Phosphorylation sites in livers of refed mice with hepatocyte-specific Lkb1 deletion versus Cre-negative littermates

LKB1 is a serine/threonine kinase that activates AMPK and related kinases, linking cellular energy status to metabolism and growth. Here Lkb1 was deleted in the hepatocytes of adult male mice with a tamoxifen-inducible Cre driven by the transthyretin promoter, and Cre-negative floxed littermates served as controls. Livers were collected about two weeks after tamoxifen, four hours after chow refeeding that followed an 18-hour fast. Phosphopeptides from whole-liver digests were enriched on titanium dioxide beads and quantified by label-free mass spectrometry.

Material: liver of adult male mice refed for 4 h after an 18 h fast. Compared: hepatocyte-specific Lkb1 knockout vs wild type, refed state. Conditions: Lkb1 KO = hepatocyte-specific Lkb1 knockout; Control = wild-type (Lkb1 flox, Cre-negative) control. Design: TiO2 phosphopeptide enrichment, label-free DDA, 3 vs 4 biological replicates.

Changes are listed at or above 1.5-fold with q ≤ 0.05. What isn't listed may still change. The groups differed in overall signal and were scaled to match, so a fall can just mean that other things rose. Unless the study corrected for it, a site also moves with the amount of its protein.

Of 1667 phosphorylation sites tested, 13 were higher and 4 lower in “Lkb1 KO” than in “Control”.

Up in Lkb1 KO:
* Septin2 S218 Septin-2 [P42208]	10×, q=0.03
* Uso1 S940 General vesicular transport factor p115 [Q9Z1Z0]	7.3×, q=0.03
* Zc3hav1 S269 and/or S273 Zinc finger CCCH-type antiviral protein 1 [Q3UPF5]	6×, q=0.04
* Eef1d S162 Elongation factor 1-delta [P57776]	5.4×, q=0.03
* Tat S448 Tyrosine aminotransferase [Q8QZR1]	5.4×, q=0.03
* Otud4 S1016 and/or S1017 OTU domain-containing protein 4 [B2RRE7]	5.3×, q=0.03
* Tjp1 S125 and/or S131 Tight junction protein 1 [P39447]	4.7×, q=0.03
* Thrap3 S248 Thyroid hormone receptor-associated protein 3 [Q569Z6]	4.3×, q=0.03
* Thrap3 S253 Thyroid hormone receptor-associated protein 3 [Q569Z6]	4.3×, q=0.03
* Akt1s1 S212 Proline-rich AKT1 substrate 1 [Q9D1F4]	4×, q=0.03
* Mavs S152 Mitochondrial antiviral-signaling protein [Q8VCF0]	4×, q=0.04
* Nop58 S509 Nucleolar protein 58 [Q6DFW4]	3.8×, q=0.03
* Svil S241 Supervillin [Q8K4L3]	2.7×, q=0.03

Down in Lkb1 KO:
* Pdha1 S300 Pyruvate dehydrogenase E1 component subunit alpha, somatic form, mitochondrial [P35486]	4.1×, q=0.03
* Gjb1 S229 Gap junction beta-1 protein [P28230]	3.9×, q=0.03
* Slco1b2 S290 Solute carrier organic anion transporter family member 1B2 [Q9JJL3]	3.8×, q=0.05
* Slco2b1 S21 Solute carrier organic anion transporter family member 2B1 [Q8BXB6]	3.4×, q=0.04

The Ser448 site of tyrosine aminotransferase, an enzyme of amino acid catabolism that feeds gluconeogenesis, is among the sites that rise in the knockout livers, and so is a site on PRAS40 (Akt1s1), a regulator of mTORC1. Pdha1 Ser300, a regulatory site on the pyruvate dehydrogenase E1 alpha subunit, is lower in the knockout. Phosphosite intensities were not corrected for the amount of each protein, so some differences may reflect changes in protein level rather than in site occupancy.